## PDGFRB – Receptor protein-tyrosine kinase in Gallus gallus

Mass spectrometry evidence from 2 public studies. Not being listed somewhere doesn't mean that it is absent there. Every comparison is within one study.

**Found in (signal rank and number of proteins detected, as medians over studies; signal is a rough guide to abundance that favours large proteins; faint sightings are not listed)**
  chondrogenic micromass culture; no. 3800 of 5900 (1 study)

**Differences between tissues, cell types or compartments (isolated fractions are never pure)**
  Gallus gallus embryo cells; migrasomes (collagen) vs cell body: 3.3x higher (n=3)
  Gallus gallus embryo cells; migrasomes (trypsin) vs cell body: 2.5x higher (n=2)